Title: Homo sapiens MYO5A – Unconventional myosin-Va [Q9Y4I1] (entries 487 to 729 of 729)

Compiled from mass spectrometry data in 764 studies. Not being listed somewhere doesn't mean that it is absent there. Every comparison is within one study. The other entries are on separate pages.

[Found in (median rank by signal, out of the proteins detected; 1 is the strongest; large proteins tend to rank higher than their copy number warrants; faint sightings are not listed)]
* lymphoma cell lines — rank 5400 of 9100 (1 study)
* mobilized peripheral blood CD34+ cells — rank 5700 of 8300 (1 study)
* K562 cells — rank 5700 of 8100 (1 study)

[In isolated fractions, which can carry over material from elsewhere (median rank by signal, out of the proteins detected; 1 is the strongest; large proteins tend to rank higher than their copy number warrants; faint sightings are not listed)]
* angular gyrus, sarkosyl-insoluble fraction — rank 23 of 7500 (1 study)
* cerebral cortex, synaptoneurosomes — rank 34 of 5400 (1 study)
* metastatic melanoma tissue, extracellular vesicles — rank 48 of 6000 (1 study)
* fetal cortex cerebroids, insoluble extracellular matrix fraction — rank 53 of 2500 (1 study)
* iPSC-derived cortical neurons, insoluble fraction — rank 78 of 3200 (1 study)
* middle frontal gyrus, membranes — rank 61 of 1700 (1 study)
* cerebral cortex, insoluble fraction — rank 54 of 1200 (1 study)
* angular gyrus, Sarkosyl-soluble fraction — rank 110 of 4000 (1 study)
* iPSC-derived cardiac fibroblast matrix, decellularized extracellular matrix — rank 150 of 5700 (1 study)
* frontal cortex, extracellular matrix — rank 62 of 900 (1 study)
* brain, sarkosyl-insoluble fraction — rank 110 of 2500 (1 study)
* fibroblasts, organelles — rank 190 of 6700 (1 study)
* fibroblasts, organelles (Homo sapiens with Murine respirovirus) — rank 230 of 6700 (1 study)
* spinal cord, synaptoneurosomes — rank 230 of 5500 (1 study)
* substantia nigra pars compacta, neuromelanin granules — rank 100 of 1200 (1 study)
* brain white matter, myelin — rank 240 of 4600 (1 study)
* subventricular zone, extracellular matrix — rank 100 of 700 (1 study)
* cingulate gyrus, sarkosyl-insoluble fraction — rank 140 of 1100 (1 study)
* prefrontal cortex, small extracellular vesicles — rank 100 of 510 (1 study)
* cerebral cortex, sarkosyl-insoluble fraction — rank 220 of 1800 (1 study)
* frontal cortex, sarkosyl-insoluble fraction — rank 260 of 2100 (1 study)
* fetal cortex cerebroids, soluble ECM fraction — rank 300 of 2800 (1 study)
* parietal cortex, extracellular matrix — rank 140 of 590 (1 study)
* HEK293T cells, microsomes — rank 510 of 6400 (1 study)
* brain microvessels, microvessels — rank 260 of 1600 (1 study)
* cerebral cortex, microvessels — rank 570 of 6100 (1 study)
* fibroblasts, cytosol (Homo sapiens with Murine respirovirus) — rank 560 of 5900 (1 study)
* fibroblasts, cytosol — rank 600 of 6100 (1 study)
* RPMI 8226 cells, cell surface — rank 480 of 2900 (2 studies, 380 to 580)
* fetal cortex cerebroids, cellular CHAPS-soluble fraction — rank 470 of 2700 (1 study)
* RPE1 cells, chromatin — rank 630 of 4600 (1 study)
* fibroblasts, nucleus — rank 780 of 6600 (1 study)
* iPSC-derived motor neurons, synaptosomes — rank 570 of 3300 (1 study)
* TOM-1 cells, cell surface — rank 480 of 2300 (1 study)
* fibroblasts, nucleus (Homo sapiens with Murine respirovirus) — rank 840 of 6600 (1 study)
* PC-3 cells, membranes — rank 770 of 4600 (1 study)
* HEK293T cells, REEP5-positive ER membrane vesicles — rank 690 of 3700 (1 study)
* white matter, extracellular vesicles — rank 680 of 3500 (1 study)
* L363 cells, cell surface — rank 660 of 3000 (1 study)
* HEK293 cells, polysome fractions 9-10 — rank 690 of 2900 (1 study)
* HEK293 cells, polysome fractions 11-20 — rank 620 of 2300 (1 study)
* H1299 cells, nuclear inclusions — rank 800 of 3300 (1 study)
* engineered vascular tissue, ECM-enriched extract (guanidine) — rank 1400 of 7800 (1 study)
* HCT116 cells, nucleus — rank 1100 of 4700 (1 study)
* LAPC-4 cells, extracellular vesicles — rank 1400 of 5600 (1 study)

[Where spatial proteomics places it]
* cytosol — NCI-H2009 cells, iNeurons

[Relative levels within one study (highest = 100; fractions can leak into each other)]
* skin cancer cell lines 100, thyroid cancer cells 90, pleura cancer cell lines 82, central nervous system cancer cell lines 65, down to autonomic ganglia cancer cell lines 21
* cortical neurons 100, neural progenitor cells 4, induced pluripotent stem cells 2
* hepatic stellate cells 100, liver sinusoidal endothelial cells 100, Kupffer cells 89, hepatocytes 17
* foreskin fibroblasts 100, embryoid bodies 48, induced pluripotent stem cells 41
* RKO cells 100, induced pluripotent stem cells 35, HT-29 cells 16
* foreskin fibroblasts 100, embryoid bodies 52, embryonic stem cells 43
* foreskin fibroblasts 100, embryoid bodies 45, embryonic stem cells 44
* TOM-1 cells cell surface 100, RS4;11 cells cell surface 44, REH cells cell surface 42, EBV B lymphoblastoid cells cell surface 36
* SD-1 cells 100, SKM-1 cells 78, HEL92.1.7 cells 51, PLB-985 cells 50, down to HL-60 cells 15
* SK-MEL-1 cells 100, SK-MEL-3 cells 33, G-361 cells 26, SH-4 cells 14, down to A375 cells 7
* COR-L24 cells 100, TT cells 47, SU.86.86 cells 28, KYSE-270 cells 14
* 2102Ep cells 100, foreskin fibroblasts 35, embryonic stem cells 32
* spinal cord 100, subplate 68, cerebellar white matter 53, striatum 46, down to dorsal subventricular zone 29
* HUVEC 100, iPSC-derived endothelial cells 30, induced pluripotent stem cells 10
* fractions of trophectoderm stem cells: nanovesicles 100, extracellular vesicles 23, whole 13
* stromal vascular fraction 100, white adipose tissue 68, adipocytes 33
* RPE1 cells 100, U2OS cells 47, HCT116 cells 45, HEK293T cells 38
* LPS141 cells 100, SK-MEL-2 cells 78, NCI-H2030 cells 54, BLM cells 43, down to Jurkat cells 24
* PANC-1 cells 100, SW1990 cells 16, MIA PaCa-2 cells 14, HPAC cells 13, down to AsPC-1 cells 6
* MCF7 cells 100, RKO cells 90, GAMG cells 82, A549 cells 67, down to K562 cells 4
* fractions of neural stem cells: nucleus 100, whole 69, cytosol 50
* fractions of HEK293T cells: microsomes 100, REEP5-positive ER membrane vesicles 51, whole 23
* fractions of HEK293T cells: microsomes 100, SEC61b-positive ER membrane vesicles 69, whole 40

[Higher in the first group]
* EBV infection (28 days) vs uninfected — primary B cells isolated from human peripheral blood and cultured — 1.4-fold (n=3)
* day 43 vs day 0 of differentiation — human cerebral organoids derived from stem cells — 1.4-fold (n=4)
* day 70 vs day 0 of differentiation — human cerebral organoids derived from stem cells — 2.2-fold (n=4)
* day 120 vs day 0 of differentiation — human cerebral organoids derived from stem cells — 2.3-fold (n=4)
* neurons vs neural progenitor cells — cortical neurons differentiated from human induced pluripotent stem cells vs neural progenitor cells differentiated from human induced pluripotent stem cells — 24-fold (n=6)
* cortical organoids (IDMA medium) vs undifferentiated iPSCs — 10-week cortical organoids differentiated from human induced pluripotent stem cells vs human induced pluripotent stem cells (UCLiOO017-A-1 line) — 92-fold (n=3)
* cortical organoids (BrainPhys medium) vs undifferentiated iPSCs — 10-week cortical organoids differentiated from human induced pluripotent stem cells vs human induced pluripotent stem cells (UCLiOO017-A-1 line) — 88-fold (n=3)
* 14 days of differentiation (PBS) vs undifferentiated — human neural stem cells differentiated in culture for 14 days vs human neural stem cells in culture — 4.1-fold (n=3)
* rosiglitazone vs solvent control — adipocytes differentiated in culture from stromal vascular fraction cells of human subcutaneous adipose tissue — 11-fold (n=7)
* miR-940 overexpression vs control pre-miR transfection — human HT-1080 fibrosarcoma cells — 2-fold (n=4)
* PSTK knockout vs wild type — human HT-1080 cells — 1.7-fold (n=5)
* PSTK knockout vs wild type, both treated with BSO — human HT-1080 cells — 1.6-fold (n=5)
* Inflachromene (5 days) vs untreated — proliferative early-passage human IMR90 lung fibroblasts — 1.6-fold (n=3)
* Ngn2-induced neurons (18 days) vs hiPSCs — human hiPSC-derived Ngn2-induced neurons vs human hiPSCs — 34-fold (n=2)
* day 1 vs day 0 of neuronal differentiation — H9 human embryonic stem cells differentiating into induced neurons by NGN2 induction — 1.4-fold (n=2)
* day 2 vs day 0 of neuronal differentiation — H9 human embryonic stem cells differentiating into induced neurons by NGN2 induction — 2-fold (n=2)
* day 4 vs day 0 of neuronal differentiation — H9 human embryonic stem cells differentiating into induced neurons by NGN2 induction — 3.1-fold (n=2)
* day 6 vs day 0 of neuronal differentiation — H9 human embryonic stem cells differentiating into induced neurons by NGN2 induction — 3.3-fold (n=2); this study has 3 more such comparisons
* 9 days of differentiation vs undifferentiated iPSCs — human iPSC-derived NGN2-induced glial-free excitatory neurons (igNeurons) differentiated from iPSCs — 43-fold (n=3)
* day 40 neurons vs undifferentiated iPSCs — human iPSC-derived NGN2-induced glial-free excitatory neurons (igNeurons) differentiated from iPSCs — 64-fold (n=3)
* day 7 of neuronal induction vs undifferentiated iPSCs — human iPSC-derived cells carrying doxycycline-inducible NGN2, cultured feeder-free — 11-fold (n=3)
* day 14 of neuronal induction vs undifferentiated iPSCs — human iPSC-derived cells carrying doxycycline-inducible NGN2, cultured feeder-free — 16-fold (n=3)
* day 60 vs day 5 of maturation, cTnC D65A mutant — human iPSC-derived cardiomyocytes — 2.9-fold (n=3)
* iPSC-derived endothelial cells (day 21) vs undifferentiated iPSCs — human iPSC-derived endothelial cells vs human induced pluripotent stem cells — 3.1-fold (n=3)
* day 17 of differentiation vs day 0 — human induced pluripotent stem cells differentiated into keratinocytes in culture — 1.6-fold (n=5)
* day 3 of neuronal differentiation vs undifferentiated iPSCs — human KOLF2.1J iPSCs differentiated into neurons in culture — 2.6-fold (n=5)
* day 7 of neuronal differentiation vs undifferentiated iPSCs — human KOLF2.1J iPSCs differentiated into neurons in culture — 11-fold (n=5)
* day 10 of neuronal differentiation vs undifferentiated iPSCs — human KOLF2.1J iPSCs differentiated into neurons in culture — 16-fold (n=5)
* day 14 of neuronal differentiation vs undifferentiated iPSCs — human KOLF2.1J iPSCs differentiated into neurons in culture — 21-fold (n=5); this study has 2 more such comparisons
* day 1 vs day 0 of doxycycline-induced NGN3 differentiation — human NGN3-inducible iPSC-derived neurons (NGN3m line) differentiated in culture — 1.5-fold (n=3)
* day 3 vs day 0 of doxycycline-induced NGN3 differentiation — human NGN3-inducible iPSC-derived neurons (NGN3m line) differentiated in culture — 2.6-fold (n=3)
* day 5 vs day 0 of doxycycline-induced NGN3 differentiation — human NGN3-inducible iPSC-derived neurons (NGN3m line) differentiated in culture — 3.1-fold (n=3)
* 10 nM R1881 vs ethanol vehicle — human LNCaP cells grown in charcoal-stripped serum medium — 1.6-fold (n=3)
* day 15 of differentiation vs day 0, wild type — human LUHMES cells differentiated towards neurons in culture — 19-fold (n=3)
* M1 macrophages vs monocytes — monocyte-derived myeloid cells from healthy human blood donors vs monocytes from healthy human blood donors — 5.8-fold (n=3)
* M2 macrophages vs monocytes — monocyte-derived myeloid cells from healthy human blood donors vs monocytes from healthy human blood donors — 5.4-fold (n=3)
* TGF-β1 (10 days) vs untreated — human MCF10A cells — 1.5-fold (n=2)
* long-term estrogen-deprived (LTED) vs parental, both serum-starved and unstimulated — human MCF7 breast cancer cells — 9.2-fold (n=3)
* long-term estrogen-deprived (LTED) cells in their own estrogen-free medium vs parental cells in normal medium — human MCF7 breast cancer cells — 14-fold (n=3)
* long-term estrogen deprivation vs parental regular medium — human MCF7 breast cancer cells — 14-fold (n=3)
* palbociclib (7 days) vs DMSO, in serum-containing medium — human MDA-MB-231 breast cancer cells — 1.4-fold (n=2)
* differentiation time point 10 vs time point 1 — human iPSC-derived patterned motor neurons — 4.9-fold (n=2)
* 5 uM brequinar (7 days) vs DMSO — human PaTu-8902 pancreatic cancer cells — 1.3-fold (n=3)
* PC3 prostate cancer cells vs benign RWPE-1 cells, both in MEM — human PC3 prostate cancer cells vs human RWPE-1 benign prostate epithelial cells — 2.7-fold (n=3)
* doxycycline-induced EWSR1-FLI1 knockdown vs untreated — human RD-ES Ewing sarcoma cells with doxycycline-inducible EWSR1-FLI1 shRNA — 1.6-fold (n=3)
* day 18 vs day 0 of neuronal induction, 2D culture — human ReNcell neural stem cells differentiated into neurons — 1.5-fold (n=2)
* differentiated vs undifferentiated, wild type — human SH-SY5Y neuroblastoma cells — 2.4-fold (n=3)
* FT671 vs DMSO, undifferentiated — human SH-SY5Y neuroblastoma cells — 1.7-fold (n=3)
* MZ1-resistant vs parental — human SUM159 breast cancer cells — 4.6-fold (n=4)
* chronic vs acute stimulation at day 8 — in vitro stimulated primary human T cells — 8.5-fold (n=3)
* day 60 vs day 40 — intact dorsal forebrain-enriched telencephalic organoids grown from human H9 embryonic stem cells — 1.4-fold (n=3)
* day 90 vs day 60 — intact dorsal forebrain-enriched telencephalic organoids grown from human H9 embryonic stem cells — 1.5-fold (n=3)
* PMA-differentiated M0 macrophages vs undifferentiated THP-1 monocytes — PMA-differentiated human THP-1 macrophages vs human THP-1 cells — 2.7-fold (n=3)
* TBXT-inhibiting DARPin D4 vs control DARPin E3_5, both with non-targeting sgRNA — human UM-Chor1 chordoma cells expressing Cas9 — 1.7-fold (n=3)
* TBXT-inhibiting DARPin D4 vs control DARPin E3_5, both with IGFBP3 knockout — human UM-Chor1 chordoma cells expressing Cas9 — 1.5-fold (n=3)

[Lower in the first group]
* thalidomide-degrader-resistant vs parental — human A1847 ovarian cancer cells — 2.1-fold (n=4)
* BRAF-inhibitor-resistant A375R vs parental A375, both DMSO-treated — BRAF-inhibitor-resistant human A375R melanoma cells selected with PLX4032 vs human A375 melanoma cells — 1.7-fold (n=4)
* c9+FTLD-TDP vs healthy control — brain tissue from human donors — 2.3-fold (n=10)
* alpha variant SARS-CoV-2 (7 days) vs not infected — human Calu-3 lung adenocarcinoma cells — 1.3-fold (n=3)
* FBL knockdown vs scrambled control, 96 h — cultured human cells — 1.3-fold (n=3)
* 120 days of differentiation vs undifferentiated stem cells — human neocortex-derived neuroepithelial stem cell cultures — 1.7-fold (n=2)
* Q-VD-OPh vs DMSO vehicle — normal human epidermal keratinocytes cultured from neonatal foreskin — 1.9-fold (n=3)
* neoplastic parenchyma vs histologically healthy acinar parenchyma — microdissected parenchymal regions of pancreas from pancreatic ductal adenocarcinoma patients — 1.8-fold (n=9)
* DMAG-17 (3 days) vs untreated — proliferative early-passage human IMR90 lung fibroblasts — 1.5-fold (n=3)
* iPSC 201B7 vs parental dermal fibroblasts — human induced pluripotent stem cells 201B7 vs human dermal fibroblasts HDF1388 in culture — 5.2-fold (n=3)
* day 7 of differentiation vs day 0 iPSCs — human Ff-I01 iPSCs differentiated into hepatocyte-like cells in 2D culture — 2.9-fold (n=3)
* day 9 of differentiation vs day 0 iPSCs — human Ff-I01 iPSCs differentiated into hepatocyte-like cells in 2D culture — 1.4-fold (n=3)
* day 11 of differentiation vs day 0 iPSCs — human Ff-I01 iPSCs differentiated into hepatocyte-like cells in 2D culture — 1.5-fold (n=3)
* day 13 of differentiation vs day 0 iPSCs — human Ff-I01 iPSCs differentiated into hepatocyte-like cells in 2D culture — 1.9-fold (n=3)
* chronic BRAF-inhibitor resistant vs parental, both DMSO-treated — human K029A melanoma cells — 8.4-fold (n=3)
* differentiation day 2 (48 h) vs proliferating myoblasts (day -1) — immortalized human KM155C25 skeletal muscle satellite cells — 1.3-fold (n=3)
* differentiation day 3 (72 h) vs proliferating myoblasts (day -1) — immortalized human KM155C25 skeletal muscle satellite cells — 1.5-fold (n=3)
* differentiation day 4 (96 h) vs proliferating myoblasts (day -1) — immortalized human KM155C25 skeletal muscle satellite cells — 1.7-fold (n=3)
* co-culture with neural progenitor cells vs spheroids alone — human MCF-7 breast cancer cells FACS-sorted from 3D spheroids — 1.4-fold (n=4)
* tamoxifen-resistant (TAMR) vs parental, both serum-starved and unstimulated — human MCF7 breast cancer cells — 1.8-fold (n=3)
* M1 polarization (LPS + IFN-gamma) vs M2 polarization (IL-4 + IL-13) — in vitro polarized macrophages derived from blood monocytes of healthy donors — 2.1-fold (n=3)
* day 120 vs day 40 in hSYN1::dTomato+ neurons — hSYN1::dTomato-positive cells FACS-sorted from telencephalic organoids grown from human H9 dual reporter stem cells — 1.4-fold (n=3)
* day 59 duct-like organoids vs day 13 pancreatic progenitors — pancreatic cells differentiated in vitro from human embryonic stem cell line HUES8 — 1.5-fold (n=3)
* long-term zinc treatment vs untreated — human PC-3 prostate cancer cells — 3.5-fold (n=3)

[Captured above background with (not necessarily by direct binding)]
* HA-SARS-CoV ORF9b pull-down vs control pull-down — anti-HA pull-downs from human A549 cells expressing HA-tagged viral proteins — 11-fold (n=4)
* APEX2-ILK induced vs not induced — streptavidin pull-downs of BN2-labeled proteins from human cells with doxycycline-inducible APEX2-ILK — 2.8-fold (n=3)
* guanidine-extracted ECM-enriched fraction vs tissue lysis buffer soluble fraction — engineered vascular tissues (fibrin-based 3D hydrogels) from primary human aortic smooth muscle cells, deglycosylated — 5.1-fold (n=7)
* PIH1D1 BioID vs EGFP BioID, starvation — streptavidin pull-downs of BioID-labelled proteins from human Flp-In T-REx 293 cells — 2.5-fold (n=3)
* RBM42-APEX2 pull-down vs parental control without APEX2, both etoposide-treated — streptavidin pull-downs of biotinylated nuclear proteins from human HCT116 cells — 4-fold (n=3)
* One-STrEP-LGP2 pull-down vs One-STrEP-Cherry pull-down — Strep-tag pull-downs from human HEK293 cells — quantified only in LGP2 bait (n=3)
* GFP-METTL9 pull-down vs GFP alone — GFP-Trap pull-downs from human HEK-293 T-REx Flp-In cells — quantified only in GFP-METTL9 (n=3)
* RNPS1 RRM-TurboID vs NLS-TurboID control — streptavidin pull-downs of biotinylated proteins from human HEK293 Flp-In T-REx cells expressing FLAG-TurboID constructs — 2.1-fold (n=4)
* anti-CCT3 IP vs mock IgG IP, nuclear fraction — pull-downs from the nuclear fraction of DSP-crosslinked human HEK293-F cells — quantified only in nucleus CCT3 (n=4)
* EGFR PRM peptide pull-down vs scrambled peptide pull-down — biotinylated peptide pull-downs from human HEK293T cell lysate — 7.7-fold (n=3, technical repeats)
* anti-GFP vs anti-IgG pull-down, cells expressing GFP — immunoprecipitates from human HEK293T cells — 6.3-fold (n=3)
* anti-GFP vs anti-IgG pull-down, cells expressing mRFP-Q74 and GFP — immunoprecipitates from human HEK293T cells — 6.7-fold (n=3)
* anti-GFP vs anti-IgG pull-down, cells expressing mRFP-Q74 and GFP-SPP — immunoprecipitates from human HEK293T cells — 4.1-fold (n=3)
* FICD-FLAG pull-down vs untagged FICD control — anti-FLAG pull-downs from human HEK293T cells co-expressing FICD and PLD3 — quantified only in FICD-FLAG bait (n=3)
* MCP-BEL1-VP16x2 pull-down vs unfused MCP pull-down — anti-FLAG pull-downs from human HEK293T cells expressing dCas9 and a CXCR4-targeting gRNA — quantified only in BEL1-VP16x2 (n=4)
* MCP-VP16x2-BEL1 pull-down vs unfused MCP pull-down — anti-FLAG pull-downs from human HEK293T cells expressing dCas9 and a CXCR4-targeting gRNA — quantified only in VP16x2-BEL1 (n=4)
* MCP-E1A-HSF1-MLLx3 pull-down vs unfused MCP pull-down — anti-FLAG pull-downs from human HEK293T cells expressing dCas9 and a CXCR4-targeting gRNA — quantified only in E1A-HSF1-MLLx3 (n=4)
* MCP-VIRF2-ICP4-11-MLLx3 pull-down vs unfused MCP pull-down — anti-FLAG pull-downs from human HEK293T cells expressing dCas9 and a CXCR4-targeting gRNA — quantified only in VIRF2-ICP4-MLLx3 (n=4)
* anti-AAK1 IP from wild-type vs AAK1 knockout cells — anti-AAK1 immunoprecipitates from human hTERT RPE1 cells — 6.6-fold (n=4)
* His-VHHp62 pull-down vs beads without VHHp62 — anti-His magnetic bead pull-downs from lysates of human Huh7 cells — 2.4-fold (n=3)
* CDK5RAP2 pull-down vs no-antibody control — centrosome-bait immunoprecipitates from iPSC-derived human neurons (day 40) — quantified only in CDK5RAP2 (n=4)
* MFN2 pull-down vs IgG control pull-down, in wild-type cells — anti-MFN2 immunoprecipitations from human MShef11 embryonic stem cells vs anti-IgG control immunoprecipitations from human MShef11 embryonic stem cells — 2.7-fold (n=3)
* StcE E447D pull-down vs unenriched lysate — StcE E447D mucin pull-downs from human OVCAR-3 ovarian cancer cell lysate vs human OVCAR-3 ovarian cancer cell lysate — 70-fold (n=3)
* mouse anti-ITM2B pull-down vs mouse IgG control — anti-ITM2B immunoprecipitates from post-mortem human retina — 2.9-fold (n=3, technical repeats)
* StcE E447D pull-down vs unenriched lysate — StcE E447D mucin pull-downs from human SK-BR-3 breast cancer cell lysate vs human SK-BR-3 breast cancer cell lysate — 590-fold (n=3)
* anti-phospho-STAT3 (Y705) pull-down vs IgG control pull-down, scrambled siRNA — pull-downs from human primary CD4+ T cells differentiated in culture into Th17 cells — 24-fold (n=4)
* APEX2-ULK1-K46I vs APEX2 alone, both tethered to mitochondria — APEX2 proximity-labelling streptavidin pull-downs from human U2OS Flp-In T-REx cells expressing mitochondria-anchored FRB-FIS1 — 2.9-fold (n=3)
* surface-biotinylated capture vs control capture, normoxia — streptavidin pull-downs from human U87MG glioma cells — quantified only in Surface normoxia (n=3)
* surface-biotinylated capture vs control capture, hypoxia — streptavidin pull-downs from human U87MG glioma cells — quantified only in Surface hypoxia (n=3)
* endocytosed biotinylated capture vs control capture, normoxia — streptavidin pull-downs from human U87MG glioma cells — quantified only in Endocytosed normoxia (n=3)
* endocytosed biotinylated capture vs control capture, hypoxia — streptavidin pull-downs from human U87MG glioma cells — quantified only in Endocytosed hypoxia (n=3)

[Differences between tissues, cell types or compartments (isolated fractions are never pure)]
* embryonal carcinoma cells vs foreskin fibroblasts — Homo sapiens — 3-fold higher (n=3)
* primary adipocytes vs stromal vascular fraction — Homo sapiens — 3-fold lower (n=7)
* density fraction 4 (endo-lysosomal-enriched EVs) vs fraction 1 (plasma membrane-enriched EVs) — extracellular vesicles isolated by density gradient from postmortem brain tissue of individuals with Alzheimer's disease — 2.2-fold higher (n=8)
* density fraction 8 vs fraction 1 — extracellular vesicles isolated by density gradient from postmortem brain tissue of individuals with Alzheimer's disease — 2.5-fold higher (n=5)
* immune-enriched vs tumor-enriched cellular neighborhood — archival FFPE triple-negative breast cancer tissue, laser-microdissected cellular neighborhoods — 4.4-fold higher (n=4)
* nucleus vs cytosol, resting cells — Homo sapiens CD4+ T cells — 1.8-fold lower (n=3)
* membrane/organelle fraction vs cytosol, resting cells — Homo sapiens CD4+ T cells — 3.4-fold lower (n=3)
* isolated cerebral vessels vs bulk cortical tissue — cortical brain tissue of healthy adult humans — 4-fold lower (n=4)
* cortical plate vs ventricular zone — microdissected layers of human developing neocortex — 12-fold higher (n=4, technical repeats)
* cultured fibroblasts vs cultured keratinocytes — Homo sapiens — 3.1-fold lower (n=5)
* fibroblasts vs iPSCs — Homo sapiens — 2.4-fold higher (n=3)
* foreskin fibroblasts vs H9 embryonic stem cells — Homo sapiens — 2.3-fold higher (n=3)
* foreskin fibroblasts vs HS980 embryonic stem cells — Homo sapiens — 2.3-fold higher (n=3)
* nuclear vs cytoplasmic fraction, mock-infected — Homo sapiens foreskin fibroblasts — 2.8-fold higher (n=3)
* immortalized HCMEC/D3 cells vs primary HBMVEC — Homo sapiens — 1.9-fold lower (n=3)
* nuclear fraction vs cytoplasmic fraction — Homo sapiens HEK293F cells — 1.6-fold lower (n=4)
* microsomes vs cell lysate — human HEK293T cells expressing cleavable epitope-tagged REEP5 — 3.2-fold higher (n=3)
* microsomes vs cell lysate — human HEK293T cells expressing cleavable epitope-tagged SEC61b — 2.4-fold higher (n=3)
* hepatic stellate cells vs hepatocytes — Homo sapiens — 6.1-fold higher (n=3)
* HT-29 cells vs iPSCs — Homo sapiens — 2.2-fold lower (n=3)
* HUVECs vs iPSCs — Homo sapiens — 9.7-fold higher (n=3)
* neurites vs somata, wild-type ZNF804A — Homo sapiens iPSC-derived cortical neurons — 1.6-fold higher (n=5)
* liver sinusoidal endothelial cells vs hepatocytes — Homo sapiens — 5.8-fold higher (n=3)
* low-density vs normal-density neutrophils, both from G-CSF-treated donors — Homo sapiens — 4.5-fold lower (n=6)
* nucleus vs cytosol — human neural stem cells — 2-fold higher (n=4)
* hSYN1::dTomato+ neurons vs SOX2::EGFP+ progenitors at day 40 — Homo sapiens — 2.5-fold higher (n=3)
* hSYN1::dTomato+ neurons vs SOX2::EGFP+ progenitors at day 60 — Homo sapiens — 2.2-fold higher (n=3)
* hSYN1::dTomato+ neurons vs SOX2::EGFP+ progenitors at day 90 — Homo sapiens — 2-fold higher (n=3)
* hSYN1::dTomato+ neurons vs SOX2::EGFP+ progenitors at day 120 — Homo sapiens — 1.6-fold higher (n=3)
* islets vs exocrine tissue, non-pregnant — Homo sapiens — 1.9-fold higher (n=6)
* large EVs vs small EVs, both from non-demented controls — Homo sapiens prefrontal cortex — 5.7-fold lower (n=3, technical repeats)
* RKO cells vs iPSCs — Homo sapiens — 2.8-fold higher (n=3)
* spinal cord vs cerebral cortex — formalin-fixed paraffin-embedded mid-gestation human fetal brain tissue (14-16 gestational weeks) — 2.1-fold higher (n=6)
* extruded nanovesicles vs whole cell lysate — Homo sapiens trophectoderm stem cells — 6.3-fold higher (n=5)
* extracellular vesicles vs whole cell lysate — Homo sapiens trophectoderm stem cells — 1.7-fold higher (n=6)

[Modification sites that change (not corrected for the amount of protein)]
* K379 acetylation (Q9Y4I1): HDAC3 knockout with catalytically inactive HDAC3 vs wild type — human HAP1 cells — 1.3-fold lower (n=3)
* K567 acetylation (Q9Y4I1): HDAC3 knockout with catalytically inactive HDAC3 vs wild type — human HAP1 cells — 1.4-fold lower (n=3)
* S1452 phosphorylation (Q9Y4I1): long-term estrogen-deprived (LTED) vs parental, both serum-starved and unstimulated — human MCF7 breast cancer cells — 27-fold higher (n=3)
* S1452 phosphorylation (Q9Y4I1): vvDD-IL2 vaccinia virus infection vs mock — human PANC-1 pancreatic carcinoma cells — 1.3-fold higher (n=4)
* S1652 phosphorylation (Q9Y4I1): 30 min anti-IgM stimulation vs unstimulated, both with DMSO solvent — human BL-2 Burkitt lymphoma cells — 1.5-fold higher (n=2)
* S1652 phosphorylation (Q9Y4I1): CRP-XL (10 µg/ml, 5 min) vs resting — washed blood platelets from healthy adult volunteers — 1.7-fold higher (n=5)
* S1652 phosphorylation (Q9Y4I1): 10% serum (10 min) vs untreated — human BT-474 cells — 2.2-fold higher (n=4)
* S1652 phosphorylation (Q9Y4I1): 10% serum (10 min) vs untreated — human cardiac myocytes (HCM) in culture — 1.6-fold higher (n=4)
* S1652 phosphorylation (Q9Y4I1): 10% serum (10 min) vs untreated — human DLD-1 cells — 3.9-fold higher (n=4)
* S1652 phosphorylation (Q9Y4I1): MRTX1257 (24 h) vs DMSO — human NCI-H358 lung cancer cells — 2.1-fold lower (n=4)
* S1652 phosphorylation (Q9Y4I1): MRTX1257 (72 h) vs DMSO — human NCI-H358 lung cancer cells — 1.4-fold lower (n=4)
* S1652 phosphorylation (Q9Y4I1): 10% serum (10 min) vs untreated — human HaCaT cells — 5-fold higher (n=4)
* S1652 phosphorylation (Q9Y4I1): EGF 5 nM (10 min) vs unstimulated in LTED cells — human MCF7 breast cancer cells — 5.7-fold higher (n=3)
* S1652 phosphorylation (Q9Y4I1): long-term estrogen-deprived (LTED) cells in their own estrogen-free medium vs parental cells in normal medium — human MCF7 breast cancer cells — 22-fold higher (n=3)
* S1652 phosphorylation (Q9Y4I1): 10% serum (10 min) vs untreated — human ML-1 cells — 1.6-fold higher (n=4)
* S1652 phosphorylation (Q9Y4I1): USP7 inhibitor (2 h) vs untreated — human retinal pigment epithelial cells — 1.7-fold higher (n=3)
* S1652 phosphorylation (Q9Y4I1): USP7 inhibitor (4 h) vs untreated — human retinal pigment epithelial cells — 1.7-fold higher (n=2)
* S1652 phosphorylation (Q9Y4I1): okadaic acid vs untreated — human retinal pigment epithelial cells — 1.8-fold higher (n=3)
* S1652 phosphorylation (Q9Y4I1): SCF (8 min) vs untreated — human skin-derived mast cells cultured from skin — 5.1-fold higher (n=3)
* S1652 phosphorylation (Q9Y4I1): SCF (30 min) vs untreated — human skin-derived mast cells cultured from skin — 5-fold higher (n=3)
* S1652 phosphorylation (Q9Y4I1): SCF (8 min) vs untreated — human skin-derived mast cells cultured from foreskin tissue — 5.1-fold higher (n=3)
* S1652 phosphorylation (Q9Y4I1): SCF (30 min) vs untreated — human skin-derived mast cells cultured from foreskin tissue — 5-fold higher (n=3)
* S600 phosphorylation (Q9Y4I1): Prostetin (250 nM, 1 h) vs DMSO, both stimulated with bFGF — human D425 medulloblastoma cells — 1.9-fold higher (n=3)
* S600 phosphorylation (Q9Y4I1): long-term estrogen-deprived (LTED) vs parental, both serum-starved and unstimulated — human MCF7 breast cancer cells — 9.6-fold higher (n=3)
* S600 phosphorylation (Q9Y4I1): okadaic acid vs untreated — human retinal pigment epithelial cells — 1.3-fold lower (n=3)
* S600 phosphorylation (Q9Y4I1): 8 days vs 0 min of differentiation — human pluripotent stem cells differentiating into cerebral organoids — 2.1-fold higher (n=4)